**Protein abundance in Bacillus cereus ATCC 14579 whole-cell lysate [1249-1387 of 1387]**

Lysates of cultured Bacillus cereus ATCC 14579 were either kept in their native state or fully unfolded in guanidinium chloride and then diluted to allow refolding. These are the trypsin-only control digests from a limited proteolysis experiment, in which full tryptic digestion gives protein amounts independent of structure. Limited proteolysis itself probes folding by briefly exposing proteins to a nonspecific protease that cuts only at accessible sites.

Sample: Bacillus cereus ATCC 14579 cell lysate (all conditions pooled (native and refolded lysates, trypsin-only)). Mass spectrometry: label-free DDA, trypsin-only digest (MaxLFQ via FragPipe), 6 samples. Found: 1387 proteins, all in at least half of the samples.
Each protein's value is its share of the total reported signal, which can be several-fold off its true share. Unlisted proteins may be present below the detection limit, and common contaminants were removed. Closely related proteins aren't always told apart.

1249. BC_3595 – Oxidoreductase [13 ppm]
1250. carA – Carbamoyl phosphate synthase small chain [13 ppm]
1251. BC_4845 – L-seryl-tRNA(Sec) selenium transferase [13 ppm, found in 5 of 6]
1252. cshE – DEAD-box ATP-dependent RNA helicase CshE [13 ppm]
1253. BC_0422 – Methyl-accepting chemotaxis protein [13 ppm, found in 5 of 6]
1254. BC_4510 – Sodium export ATP-binding protein [13 ppm]
1255. BC_3958 – Myo-inositol-1(Or 4)-monophosphatase [13 ppm]
1256. kynB – Kynurenine formamidase [13 ppm, found in 4 of 6]
1257. BC_1724 – Transcriptional regulator, MerR family [13 ppm, found in 4 of 6]
1258. BC_3533 – Vancomycin B-type resistance protein vanW [12 ppm, found in 5 of 6]
1259. BC_0637 – Aminoglycoside phosphotransferase domain-containing protein [12 ppm, found in 5 of 6]
1260. BC_0027 – Hypothetical Cytosolic Protein [12 ppm]
1261. BC_1270 – Uncharacterized protein [12 ppm, found in 4 of 6]
1262. BC_4489 – Hypothetical Cytosolic Protein [12 ppm, found in 5 of 6]
1263. BC_1993 – Phosphohydrolase (MutT/nudix family protein) [12 ppm, found in 4 of 6]
1264. BC_2183 – Acetyltransferase [12 ppm, found in 5 of 6]
1265. BC_0903 – Methyltransferase [12 ppm]
1266. BC_3719 – 1-phosphofructokinase [12 ppm]
1267. BC_0682 – Sortase [12 ppm, found in 5 of 6]
1268. BC_4360 – Hypothetical Cytosolic Protein [12 ppm]
1269. BC_0659 – Ribose operon repressor [12 ppm]
1270. BC_1271 – SIR2-like domain-containing protein [11 ppm, found in 5 of 6]
1271. BC_5101 – Thiol-activated cytolysin [11 ppm, found in 5 of 6]
1272. BC_0266 – mRNA interferase [11 ppm]
1273. BC_2444 – Transcription state regulatory protein abrB [11 ppm, found in 4 of 6]
1274. BC_5003 – 3-ketoacyl-CoA thiolase [11 ppm]
1275. BC_3304 – Hypothetical Membrane Spanning Protein [11 ppm]
1276. BC_1766 – Group-specific protein [11 ppm]
1277. BC_1673 – Transcriptional regulator [11 ppm]
1278. BC_4144 – Ribosomal-protein-alanine acetyltransferase [11 ppm]
1279. BC_3094 – asparaginase [11 ppm, found in 5 of 6]
1280. BC_1884 – Transcription state regulatory protein abrB [11 ppm]
1281. purN – Phosphoribosylglycinamide formyltransferase [11 ppm, found in 4 of 6]
1282. BC_2908 – HNH endonuclease 5 domain-containing protein [10 ppm, found in 3 of 6]
1283. BC_4321 – DNA polymerase III, delta subunit [10 ppm, found in 5 of 6]
1284. BC_3453 – N-acyl homoserine lactone hydrolase [10 ppm]
1285. pyrD – Dihydroorotate dehydrogenase B (NAD(+)), catalytic subunit [10 ppm]
1286. BC_0492 – Pyruvate formate-lyase-activating enzyme [10 ppm, found in 5 of 6]
1287. BC_1747 – Glyoxalase family protein [10 ppm]
1288. arsC – Arsenate reductase [10 ppm]
1289. xpt – Xanthine phosphoribosyltransferase [10 ppm]
1290. ezrA – Septation ring formation regulator EzrA [10 ppm]
1291. BC_3020 – DUF1911 domain-containing protein [9.5 ppm, found in 4 of 6]
1292. BC_4302 – PhoH protein [9.5 ppm, found in 5 of 6]
1293. BC_0898 – 3-hydroxybutyryl-CoA dehydratase [9.5 ppm, found in 4 of 6]
1294. BC_2978 – Peptidase family M20 [9.5 ppm, found in 3 of 6]
1295. BC_1557 – DUF1798 domain-containing protein [9.3 ppm, found in 4 of 6]
1296. BC_0378 – S-methyl-5-thioribose kinase [9.2 ppm, found in 3 of 6]
1297. BC_3312 – 3-Oxoadipate enol-lactonase [9.2 ppm, found in 4 of 6]
1298. BC_5264 – EPSX protein [9.1 ppm]
1299. BC_1552 – Transposase [9.1 ppm]
1300. BC_4406 – Histidine kinase [9.1 ppm]
1301. BC_4503 – Cytosine deaminase [8.9 ppm, found in 5 of 6]
1302. BC_2607 – DUF1835 domain-containing protein [8.8 ppm, found in 4 of 6]
1303. BC_1147 – Fumarylacetoacetate hydrolase family protein [8.6 ppm, found in 4 of 6]
1304. BC_3982 – HTH-type transcriptional regulator CzcR [8.5 ppm, found in 4 of 6]
1305. BC_2312 – Cold-shock protein [8.4 ppm, found in 5 of 6]
1306. glnR – HTH-type transcriptional regulator GlnR [8.4 ppm, found in 3 of 6]
1307. BC_4821 – DUF4261 domain-containing protein [8.3 ppm, found in 3 of 6]
1308. BC_3531 – Acetyltransferase [8.2 ppm, found in 3 of 6]
1309. BC_5419 – N-acetylglucosaminyldiphosphoundecaprenol N-acetyl-beta-D-mannosaminyltransferase [8.2 ppm]
1310. BC_4901 – Aminotransferase [8.2 ppm, found in 3 of 6]
1311. namA – NADPH dehydrogenase [8.1 ppm, found in 4 of 6]
1312. BC_3739 – Exodeoxyribonuclease III [8.1 ppm, found in 4 of 6]
1313. BC_4485 – Hypothetical Cytosolic Protein [8 ppm, found in 3 of 6]
1314. proB – Glutamate 5-kinase [8 ppm, found in 3 of 6]
1315. BC_1622 – Stage 0 sporulation regulatory protein [7.9 ppm, found in 3 of 6]
1316. BC_3248 – D-3-phosphoglycerate dehydrogenase [7.8 ppm, found in 3 of 6]
1317. BC_1522 – Menaquinol-cytochrome c reductase iron-sulfur subunit [7.8 ppm, found in 5 of 6]
1318. BC_0958 – Transcriptional regulator [7.8 ppm, found in 4 of 6]
1319. BC_0580 – NAD-dependent malic enzyme [7.8 ppm, found in 5 of 6]
1320. BC_0476 – Acetylornithine deacetylase [7.7 ppm]
1321. BC_5010 – Transcriptional regulator [7.7 ppm, found in 3 of 6]
1322. BC_5411 – Two-component response regulator yhcZ [7.7 ppm, found in 5 of 6]
1323. BC_2286 – 2-methylisocitrate dehydratase [7.7 ppm]
1324. BC_3785 – 3-oxoacyl-[acyl-carrier protein] reductase [7.7 ppm, found in 3 of 6]
1325. BC_4262 – 5-formyltetrahydrofolate cyclo-ligase [7.5 ppm, found in 4 of 6]
1326. BC_4035 – Aspartate aminotransferase [7.5 ppm, found in 4 of 6]
1327. BC_4579 – Primosomal protein dnaI [7.5 ppm, found in 4 of 6]
1328. BC_0630 – Trehalose operon transcriptional repressor [7.4 ppm, found in 5 of 6]
1329. uvrC – UvrABC system protein C [7.3 ppm, found in 4 of 6]
1330. cpfC2 – Coproporphyrin III ferrochelatase 2 [7.3 ppm, found in 4 of 6]
1331. BC_2299 – DUF2187 domain-containing protein [7.3 ppm, found in 3 of 6]
1332. BC_2723 – D-amino acid dehydrogenase small subunit [7.2 ppm, found in 3 of 6]
1333. BC_2488 – Propionyl-CoA carboxylase beta chain [7.2 ppm, found in 3 of 6]
1334. BC_2512 – Activator of Hsp90 ATPase homologue 1-like C-terminal domain-containing protein [7.1 ppm, found in 3 of 6]
1335. BC_5245 – SWF/SNF family helicase [7.1 ppm]
1336. BC_0508 – Nucleoside triphosphate/diphosphate phosphatase [6.9 ppm, found in 3 of 6]
1337. BC_4498 – ThiJ/PfpI family protein [6.9 ppm]
1338. BC_4363 – Ferrichrome-binding protein [6.8 ppm, found in 5 of 6]
1339. BC_4659 – Acetyl-coenzyme A synthetase [6.8 ppm, found in 3 of 6]
1340. BC_1771 – Fibronectin-binding protein [6.6 ppm]
1341. BC_3027 – Alpha/beta hydrolase [6.6 ppm, found in 3 of 6]
1342. BC_2046 – CBS domain containing protein [6.6 ppm, found in 4 of 6]
1343. BC_1331 – Internalin [6.6 ppm, found in 4 of 6]
1344. BC_2360 – Chloramphenicol acetyltransferase [6.5 ppm, found in 5 of 6]
1345. BC_2919 – Aminoglycoside N(3)-acetyltransferase [6.5 ppm, found in 5 of 6]
1346. BC_1179 – Oligopeptide-binding protein oppA [6.4 ppm]
1347. BC_0435 – Transcriptional regulator, PBSX family [6.3 ppm, found in 3 of 6]
1348. BC_4810 – Two-component response regulator [6.3 ppm, found in 4 of 6]
1349. BC_3288 – Hypothetical Cytosolic Protein [6.3 ppm, found in 4 of 6]
1350. BC_3194 – Transcriptional regulator, MarR family [6.1 ppm, found in 3 of 6]
1351. BC_1732 – Two-component response regulator [5.9 ppm, found in 5 of 6]
1352. BC_5239 – Enterotoxin / cell-wall binding protein [5.7 ppm, found in 4 of 6]
1353. BC_1718 – DUF3942 domain-containing protein [5.7 ppm, found in 3 of 6]
1354. BC_p0019 – Uncharacterized protein [5.6 ppm, found in 4 of 6]
1355. BC_4547 – Cell surface protein [5.6 ppm, found in 3 of 6]
1356. BC_1129 – Trifolitoxin immunity protein [5.6 ppm, found in 3 of 6]
1357. BC_1748 – Aspartokinase [5.5 ppm, found in 4 of 6]
1358. BC_4059 – DUF309 domain-containing protein [5.5 ppm]
1359. BC_3305 – DUF5081 domain-containing protein [5.5 ppm, found in 4 of 6]
1360. BC_2287 – Methylisocitrate lyase [5.5 ppm, found in 3 of 6]
1361. BC_2620 – serine-type D-Ala-D-Ala carboxypeptidase [5.4 ppm, found in 3 of 6]
1362. BC_1832 – DNA topoisomerase [5.3 ppm, found in 3 of 6]
1363. BC_2349 – Ribosomal-protein-alanine acetyltransferase [5.3 ppm, found in 3 of 6]
1364. BC_0014 – serine-type D-Ala-D-Ala carboxypeptidase [5 ppm]
1365. BC_4820 – Lipoyl synthase [4.9 ppm, found in 3 of 6]
1366. BC_0446 – Hypothetical tellurium resistance protein [4.9 ppm, found in 4 of 6]
1367. BC_3586 – Oligopeptide-binding protein oppA [4.8 ppm, found in 3 of 6]
1368. BC_1417 – Phosphoglycerol transferase [4.7 ppm, found in 4 of 6]
1369. BC_0237 – Galactose-1-phosphate uridylyltransferase [4.6 ppm]
1370. BC_2524 – Oligoendopeptidase F [4.4 ppm, found in 3 of 6]
1371. BC_1024 – Glyoxalase family protein [4.4 ppm, found in 4 of 6]
1372. BC_1936 – Uncharacterized HTH-type transcriptional regulator BC_1936 [4.3 ppm, found in 4 of 6]
1373. BC_0433 – Transcriptional regulator, TetR family [4.3 ppm, found in 5 of 6]
1374. mutL – DNA mismatch repair protein MutL [4.2 ppm, found in 5 of 6]
1375. ftsK – DNA translocase FtsK [4.2 ppm, found in 3 of 6]
1376. BC_3255 – Molybdate metabolism regulator [4 ppm, found in 4 of 6]
1377. BC_1874 – Phage protein [3.8 ppm, found in 3 of 6]
1378. BC_0113 – Hypothetical Cytosolic Protein [3.7 ppm, found in 3 of 6]
1379. BC_2513 – Excinuclease ABC subunit A [3.2 ppm, found in 4 of 6]
1380. BC_1071 – DUF2314 domain-containing protein [3.2 ppm, found in 3 of 6]
1381. BC_4972 – DNA-binding protein [3.2 ppm, found in 3 of 6]
1382. BC_0628 – Sensory box/GGDEF family protein [3 ppm, found in 3 of 6]
1383. fabH2 – Beta-ketoacyl-[acyl-carrier-protein] synthase III 2 [3 ppm, found in 3 of 6]
1384. BC_1046 – Wall-associated protein [2.9 ppm, found in 3 of 6]
1385. BC_3095 – Ans operon repressor protein [2.6 ppm, found in 4 of 6]
1386. BC_0848 – Transcriptional regulator, AsnC family [2.3 ppm, found in 3 of 6]
1387. BC_0404 – Methyl-accepting chemotaxis protein [2 ppm, found in 3 of 6]